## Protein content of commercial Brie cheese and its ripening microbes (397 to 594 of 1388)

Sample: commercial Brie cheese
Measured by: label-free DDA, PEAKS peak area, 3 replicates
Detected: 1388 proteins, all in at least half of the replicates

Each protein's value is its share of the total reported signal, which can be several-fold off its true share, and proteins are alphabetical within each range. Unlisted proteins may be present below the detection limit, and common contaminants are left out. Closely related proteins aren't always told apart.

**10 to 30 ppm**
Symbol,Accession,Protein name,Organism
A0AAA9TUD4,A0AAA9TUD4,Ig-like domain-containing protein,Bos taurus
AHSG,P12763,Alpha-2-HS-glycoprotein,Bos taurus
amiA2,Q5M6C6,Oligopeptide ABC uptake transporter substrate-binding protein,Streptococcus thermophilus
ANG2,A6H6X2,ANG2 protein,Bos taurus
APOA1,P15497,Apolipoprotein A-I,Bos taurus
APOE,A0A3Q1LPF0,Apolipoprotein E,Bos taurus
atpA,Q5M5J3,ATP synthase subunit alpha,Streptococcus thermophilus
atpD,Q5M5J1,ATP synthase subunit beta,Streptococcus thermophilus
BN980_GECA03s08117g,A0A0F7RS15,GTP-binding nuclear protein,Geotrichum candidum
BN980_GECA10s01088g,A0A0J9XD15,Similar to Saccharomyces cerevisiae YMR120C ADE17 Enzyme of 'de novo' purine biosynthesis,Geotrichum candidum
CCL28,F6QPU9,C-C motif chemokine ligand 28,Bos taurus
CD46,A0A3Q1LW07,Membrane cofactor protein,Bos taurus
CD59,Q32PA1,CD59 glycoprotein,Bos taurus
CHID1,G3MXK6,Chitinase domain-containing protein 1,Bos taurus
cysD,Q5M4H0,O-acetylhomoserine sulfhydrylase,Streptococcus thermophilus
DEHA2B04906g,Q6BX94,DEHA2B04906p,Debaryomyces hansenii
DEHA2D06160g,Q6BSU4,6-phosphogluconate dehydrogenase decarboxylating,Debaryomyces hansenii
DEHA2F01980g,Q6BMX0,GTP-binding nuclear protein,Debaryomyces hansenii
DEHA2F09020g,Q6BM17,Malate dehydrogenase,Debaryomyces hansenii
DHRS1,Q2KIS4,Dehydrogenase/reductase (SDR family) member 1,Bos taurus
DNAJB9,G3MZ88,DnaJ homolog subfamily B member 9,Bos taurus
dnaK,Q88VM0,Chaperone protein DnaK,Lactiplantibacillus plantarum
DV451_000334,A0A9P5G8N0,60S ribosomal protein L20,Geotrichum candidum
DV451_001044,A0A9P5G7J5,Large ribosomal subunit protein uL3,Geotrichum candidum
DV451_003988,A0A9P5KRY7,PABS domain-containing protein,Geotrichum candidum
eno1,Q9CHS7,Enolase 1,Lactococcus lactis
fusA,C2KI69,Elongation factor G,Leuconostoc mesenteroides
G5E604,G5E604,Ig-like domain-containing protein,Bos taurus
GC,Q3MHN5,Vitamin D-binding protein,Bos taurus
GGT1,G3N2D8,Glutathione hydrolase,Bos taurus
GPALPP1,A0AAA9SHQ6,GPALPP motifs containing 1,Bos taurus
gpmA,Q8VVB5,"2,3-bisphosphoglycerate-dependent phosphoglycerate mutase",Streptococcus thermophilus
grpE,Q5M6D2,Protein GrpE,Streptococcus thermophilus
GSN,F1N1I6,Gelsolin,Bos taurus
GSP1,W0T2P8,GTP-binding nuclear protein,Kluyveromyces marxianus
HPX,Q3SZV7,Hemopexin,Bos taurus
HSP60,W0T5P3,Heat shock protein 60,Kluyveromyces marxianus
HSPA5,Q0VCX2,Endoplasmic reticulum chaperone BiP,Bos taurus
HSPA9,Q3ZCH0,"Stress-70 protein, mitochondrial",Bos taurus
hstH,Q5M400,DNA-binding protein HU,Streptococcus thermophilus
HTB1,Q6BRG2,Histone H2B.1,Debaryomyces hansenii
KLLA0_A04499g,Q6CUG0,GTP-binding nuclear protein,Kluyveromyces lactis
KLLA0_E23673g,Q6CM18,RP21,Kluyveromyces lactis
KLLA0_F09449g,Q6CKM9,KLLA0F09449p,Kluyveromyces lactis
LACR_2555,Q02VN9,Glyceraldehyde-3-phosphate dehydrogenase,Lactococcus lactis
LBP,F1MNN7,Lipopolysaccharide-binding protein,Bos taurus
MGC151921,Q0IIA2,Odorant-binding protein-like,Bos taurus
NELL2,A0A3Q1M977,Protein kinase C-binding protein NELL2,Bos taurus
PCAMFM013_S001g000095,A0A0G4NSQ9,Inosine-5'-monophosphate dehydrogenase,Penicillium camemberti
PCAMFM013_S001g000196,A0A0G4NT43,Alkaline phosphatase,Penicillium camemberti
PCAMFM013_S001g000204,A0A0G4NTD9,Ribosomal protein L34e,Penicillium camemberti
PCAMFM013_S001g000261,A0A0G4NT96,Peroxidase,Penicillium camemberti
PCAMFM013_S001g000297,A0A0G4NTC8,Str. FM013,Penicillium camemberti
PCAMFM013_S001g000313,A0A0G4NTJ3,Str. FM013,Penicillium camemberti
PCAMFM013_S001g000420,A0A0G4NTN2,Cytochrome b5,Penicillium camemberti
PCAMFM013_S001g000455,A0A0G4NTU1,Str. FM013,Penicillium camemberti
PCAMFM013_S001g000728,A0A0G4NUK2,Six-hairpin glycosidase-like,Penicillium camemberti
PCAMFM013_S001g000729,A0A0G4NUS8,Str. FM013,Penicillium camemberti
PCAMFM013_S001g000735,A0A0G4NUM4,Str. FM013,Penicillium camemberti
PCAMFM013_S001g000785,A0A0G4NUU8,phosphoglucomutase (alpha-D-glucose-1 6-bisphosphate-dependent),Penicillium camemberti
PCAMFM013_S001g000824,A0A0G4NV62,Ribosomal protein L22e,Penicillium camemberti
PCAMFM013_S001g001070,A0A0G4NVM7,Histone H4,Penicillium camemberti
PCAMFM013_S002g000108,A0A0G4NVY5,Str. FM013,Penicillium camemberti
PCAMFM013_S002g000117,A0A0G4NW07,FAD-dependent pyridine nucleotide-disulphide oxidoreductase,Penicillium camemberti
PCAMFM013_S002g000186,A0A0G4NW40,quinol--cytochrome-c reductase,Penicillium camemberti
PCAMFM013_S002g000274,A0A0G4NWV5,Triosephosphate isomerase,Penicillium camemberti
PCAMFM013_S002g000427,A0A0G4NWQ0,Aldo/keto reductase,Penicillium camemberti
PCAMFM013_S002g000501,A0A0G4NX54,Aspartate/other aminotransferase,Penicillium camemberti
PCAMFM013_S002g000563,A0A0G4NX49,60S ribosomal protein L36,Penicillium camemberti
PCAMFM013_S002g000700,A0A0G4NXP6,Cytochrome b-c1 complex subunit 7,Penicillium camemberti
PCAMFM013_S002g001017,A0A0G4NYI3,Peptidase M3A/M3B thimet/oligopeptidase F,Penicillium camemberti
PCAMFM013_S002g001026,A0A0G4NYM2,Proteasome subunit alpha type,Penicillium camemberti
PCAMFM013_S002g001044,A0A0G4NYV2,Acetyltransferase component of pyruvate dehydrogenase complex,Penicillium camemberti
PCAMFM013_S003g000009,A0A0G4NYT2,Ribosomal protein L29,Penicillium camemberti
PCAMFM013_S003g000093,A0A0G4NZ04,Ribosomal protein S27a,Penicillium camemberti
PCAMFM013_S003g000386,A0A0G4NZV1,Aminomethyltransferase,Penicillium camemberti
PCAMFM013_S003g000613,A0A0G4P0J2,alanine--glyoxylate transaminase,Penicillium camemberti
PCAMFM013_S003g000633,A0A0G4P0K4,Ribosomal protein S12/S23,Penicillium camemberti
PCAMFM013_S003g000706,A0A0G4P0V4,Metal-dependent protein hydrolase,Penicillium camemberti
PCAMFM013_S004g000549,A0A0G4P2Y2,NIPSNAP,Penicillium camemberti
PCAMFM013_S004g000756,A0A0G4P3C7,60S ribosomal export protein NMD3,Penicillium camemberti
PCAMFM013_S005g000332,A0A0G4P4G7,Calreticulin/calnexin,Penicillium camemberti
PCAMFM013_S005g000391,A0A0G4P4L9,Glutamate decarboxylase,Penicillium camemberti
PCAMFM013_S005g000446,A0A0G4P4S5,Short-chain dehydrogenase/reductase SDR,Penicillium camemberti
PCAMFM013_S005g000455,A0A0G4P4Q0,Ribosomal protein L31e,Penicillium camemberti
PCAMFM013_S005g000514,A0A0G4P4X0,60S ribosomal protein L8,Penicillium camemberti
PCAMFM013_S005g000589,A0A0G4P545,acetyl-CoA C-acetyltransferase,Penicillium camemberti
PCAMFM013_S006g000237,A0A0G4P5X2,Berberine/berberine-like,Penicillium camemberti
PCAMFM013_S006g000259,A0A0G4P607,Ribosomal protein L14,Penicillium camemberti
PCAMFM013_S007g000071,A0A0G4P6X5,V-type proton ATPase subunit B,Penicillium camemberti
PCAMFM013_S007g000084,A0A0G4P6Y1,Cytochrome c class IA/ IB,Penicillium camemberti
PCAMFM013_S007g000289,A0A0G4P7J1,Aldose 1-epimerase,Penicillium camemberti
PCAMFM013_S007g000490,A0A0G4P8B6,Ribosomal protein L26 eukaryotic/archaeal,Penicillium camemberti
PCAMFM013_S008g000009,A0A0G4P8E8,Dimeric alpha-beta barrel,Penicillium camemberti
PCAMFM013_S008g000030,A0A0G4P8F5,NADH-ubiquinone oxidoreductase,Penicillium camemberti
PCAMFM013_S008g000082,A0A0G4P8K1,Cytochrome b-c1 complex subunit 8,Penicillium camemberti
PCAMFM013_S008g000083,A0A0G4P8Q1,Prohibitin,Penicillium camemberti
PCAMFM013_S008g000137,A0A0G4P8Q8,High mobility group superfamily,Penicillium camemberti
PCAMFM013_S008g000144,A0A0G4P8T3,Allantoicase,Penicillium camemberti
PCAMFM013_S008g000166,A0A0G4P8V8,Pyruvate decarboxylase,Penicillium camemberti
PCAMFM013_S009g000068,A0A0G4P9Y8,Proteasome subunit alpha type,Penicillium camemberti
PCAMFM013_S009g000187,A0A0G4PAB0,inositol-3-phosphate synthase,Penicillium camemberti
PCAMFM013_S009g000323,A0A0G4PAN7,Prohibitin,Penicillium camemberti
PCAMFM013_S009g000341,A0A0G4PAR0,Ribosomal protein L10e/L16,Penicillium camemberti
PCAMFM013_S010g000197,A0A0G4PBX0,Succinate-semialdehyde dehydrogenase,Penicillium camemberti
PCAMFM013_S010g000246,A0A0G4PBW6,Ribosomal protein L38e,Penicillium camemberti
PCAMFM013_S010g000262,A0A0G4PC32,Ribosomal protein L5,Penicillium camemberti
PCAMFM013_S010g000408,A0A0G4PCB3,Short-chain dehydrogenase/reductase SDR,Penicillium camemberti
PCAMFM013_S011g000285,A0A0G4PD87,Endoplasmic reticulum chaperone BiP,Penicillium camemberti
PCAMFM013_S012g000227,A0A0G4PE66,Sugar/inositol transporter,Penicillium camemberti
PCAMFM013_S013g000164,A0A0G4PF42,rRNA 2'-O-methyltransferase fibrillarin,Penicillium camemberti
PCAMFM013_S013g000316,A0A0G4PFK0,Pyruvate dehydrogenase E1 component subunit beta,Penicillium camemberti
PCAMFM013_S014g000015,A0A0G4PFK3,Probable Xaa-Pro aminopeptidase PEPP,Penicillium camemberti
PCAMFM013_S014g000028,A0A0G4PFP8,Cystathionine beta-synthase,Penicillium camemberti
PCAMFM013_S014g000270,A0A0G4PGC1,ATP synthase subunit delta mitochondrial,Penicillium camemberti
PCAMFM013_S015g000220,A0A0G4PGY1,Acyl-CoA dehydrogenase N-terminal,Penicillium camemberti
PCAMFM013_S015g000295,A0A0G4PH54,Peptidase S8/S53 subtilisin/kexin/sedolisin,Penicillium camemberti
PCAMFM013_S016g000090,A0A0G4PHK6,DNA repair protein (XPGC)/yeast Rad,Penicillium camemberti
PCAMFM013_S016g000161,A0A0G4PHQ1,Oxidative stress survival Svf1-like,Penicillium camemberti
PCAMFM013_S017g000073,A0A0G4PI38,Str. FM013,Penicillium camemberti
PCAMFM013_S017g000230,A0A0G4PIL6,ATP synthase subunit 5 mitochondrial,Penicillium camemberti
PCAMFM013_S019g000116,A0A0G4PK14,Sugar/inositol transporter,Penicillium camemberti
PCAMFM013_S020g000112,A0A0G4PLC5,Ribosomal protein L15,Penicillium camemberti
PCAMFM013_S020g000238,A0A0G4PL34,UTP--glucose-1-phosphate uridylyltransferase,Penicillium camemberti
PCAMFM013_S021g000007,A0A0G4PKY8,Proteasome subunit alpha type,Penicillium camemberti
PCAMFM013_S021g000010,A0A0G4PKZ1,isocitrate dehydrogenase (NAD(+)),Penicillium camemberti
PCAMFM013_S021g000070,A0A0G4PL50,Peptidase M20,Penicillium camemberti
PCAMFM013_S022g000168,A0A0G4PMX4,Amidase,Penicillium camemberti
PCAMFM013_S023g000147,A0A0G4PMV8,Proteasome subunit beta,Penicillium camemberti
PCAMFM013_S024g000126,A0A0G4PP32,Pyruvate dehydrogenase E1 component subunit alpha,Penicillium camemberti
PCAMFM013_S024g000184,A0A0G4PNI9,Aminopeptidase,Penicillium camemberti
PCAMFM013_S025g000096,A0A0G4PPB4,V-type proton ATPase catalytic subunit A,Penicillium camemberti
PCAMFM013_S025g000157,A0A0G4PNX2,Cyanovirin-N,Penicillium camemberti
PCAMFM013_S025g000170,A0A0G4PNS4,Plasma membrane ATPase,Penicillium camemberti
PCAMFM013_S027g000100,A0A0G4PQL0,Carboxypeptidase,Penicillium camemberti
PCAMFM013_S027g000105,A0A0G4PQL3,Glucosamine-6-phosphate isomerase,Penicillium camemberti
PCAMFM013_S029g000014,A0A0G4PQZ5,ATP synthase subunit 9 mitochondrial,Penicillium camemberti
PCAMFM013_S029g000033,A0A0G4PQ90,Cell division/GTP binding protein,Penicillium camemberti
PCAMFM013_S029g000095,A0A0G4PQK9,Proteinase inhibitor propeptide,Penicillium camemberti
PCAMFM013_S032g000009,A0A0G4PS53,Str. FM013,Penicillium camemberti
PCAMFM013_S032g000068,A0A0G4PRJ7,S-formylglutathione hydrolase,Penicillium camemberti
PCAMFM013_S032g000084,A0A0G4PSB7,Cell division/GTP binding protein,Penicillium camemberti
PCAMFM013_S034g000029,A0A0G4PSU5,Redoxin,Penicillium camemberti
PCAMFM013_S034g000032,A0A0G4PS06,Sugar/inositol transporter,Penicillium camemberti
PCAMFM013_S035g000068,A0A0G4PTC2,Cytochrome c oxidase subunit IV,Penicillium camemberti
PCAMFM013_S035g000100,A0A0G4PSS0,UDP-glucose 4-epimerase,Penicillium camemberti
PCAMFM013_S038g000057,A0A0G4PT45,Alcohol dehydrogenase superfamily zinc-containing,Penicillium camemberti
PCAMFM013_S042g000019,A0A0G4PTZ2,Nucleotide-binding alpha-beta plait,Penicillium camemberti
PCAMFM013_S044g000020,A0A0G4PV98,phosphoserine transaminase,Penicillium camemberti
PCAMFM013_S045g000003,A0A0G4PVF5,Ribosomal protein L32e,Penicillium camemberti
PCAMFM013_S050g000011,A0A0G4PW29,Thioredoxin,Penicillium camemberti
PCAMFM013_S062g000020,A0A0G4PXJ0,SUN,Penicillium camemberti
pfk,Q5M410,ATP-dependent 6-phosphofructokinase,Streptococcus thermophilus
pgi,Q8VVB7,Glucose-6-phosphate isomerase,Streptococcus thermophilus
PPIB,P80311,Peptidyl-prolyl cis-trans isomerase B,Bos taurus
PRT1,A0A0G4NW60,Eukaryotic translation initiation factor 3 subunit B,Penicillium camemberti
ptsH,Q5M3U6,Phosphocarrier protein HPr,Streptococcus thermophilus
Q2KIT0,Q2KIT0,Protein HP-20 homolog,Bos taurus
RAB11B,Q3MHP2,Ras-related protein Rab-11B,Bos taurus
RAC1,A0AAA9TIN3,Rac family small GTPase 1,Bos taurus
RAN,A0AAA9S9H0,RAN member RAS onco family,Bos taurus
RPL23,Q3T057,Large ribosomal subunit protein uL14,Bos taurus
RPL3,W0TBT2,Large ribosomal subunit protein uL3,Kluyveromyces marxianus
rplA,Q5M2K0,Large ribosomal subunit protein uL1,Streptococcus thermophilus
rplF,Q5M2C8,Large ribosomal subunit protein uL6,Streptococcus thermophilus
rplJ,Q5M5F2,Large ribosomal subunit protein uL10,Streptococcus thermophilus
rplK,Q88YX0,Large ribosomal subunit protein uL11,Lactiplantibacillus plantarum
rplK,Q5M2J9,Large ribosomal subunit protein uL11,Streptococcus thermophilus
rplM,Q9CDG6,Large ribosomal subunit protein uL13,Lactococcus lactis
rplN,Q5M2C3,Large ribosomal subunit protein uL14,Streptococcus thermophilus
rplP,Q5M2C0,Large ribosomal subunit protein uL16,Streptococcus thermophilus
rplQ,Q5M2E0,Large ribosomal subunit protein bL17,Streptococcus thermophilus
rplX,Q5M2C4,Large ribosomal subunit protein uL24,Streptococcus thermophilus
rpmD,Q5M2D1,Large ribosomal subunit protein uL30,Streptococcus thermophilus
rpmE2,Q5M4X0,Large ribosomal subunit protein bL31B,Streptococcus thermophilus
RPS0,Q6BW39,Small ribosomal subunit protein uS2,Debaryomyces hansenii
RPS13,W0TAQ3,40S ribosomal protein S13,Kluyveromyces marxianus
rpsB,Q5M6G5,Small ribosomal subunit protein uS2,Streptococcus thermophilus
rpsC,Q9CDW8,Small ribosomal subunit protein uS3,Lactococcus lactis
rpsC,Q5M2B9,Small ribosomal subunit protein uS3,Streptococcus thermophilus
rpsG,Q02VK9,Small ribosomal subunit protein uS7,Lactococcus lactis
rpsH,Q5M2C7,Small ribosomal subunit protein uS8,Streptococcus thermophilus
rpsI,Q5M6E6,Small ribosomal subunit protein uS9,Streptococcus thermophilus
rpsJ,Q5M2B2,Small ribosomal subunit protein uS10,Streptococcus thermophilus
rpsL,Q5M2M4,Small ribosomal subunit protein uS12,Streptococcus thermophilus
rpsL,Q02VK8,Small ribosomal subunit protein uS12,Lactococcus lactis
rpsP,Q5M387,Small ribosomal subunit protein bS16,Streptococcus thermophilus
SLC28A3,F1MGR1,Sodium/nucleoside cotransporter,Bos taurus
SLT2,W0TGH5,Mitogen-activated protein kinase,Kluyveromyces marxianus
stu0334,Q5M5W5,Cyclase family protein,Streptococcus thermophilus
stu0557,Q5M5D4,Oxidoreductase pyridine nucleotide-disulfide,Streptococcus thermophilus
TAF4,F1MMS1,TATA-box binding protein associated factor 4,Bos taurus
TIF6,A0A0G4NYP8,Eukaryotic translation initiation factor 6,Penicillium camemberti
tig,Q5M6C2,Trigger factor,Streptococcus thermophilus
TPP1,A0A3Q1N178,Tripeptidyl-peptidase 1,Bos taurus
tsf,Q5M6G4,Elongation factor Ts,Streptococcus thermophilus
TUBB2B,Q6B856,Tubulin beta-2B chain,Bos taurus
ZG16B,G3MZ19,Jacalin-type lectin domain-containing protein,Bos taurus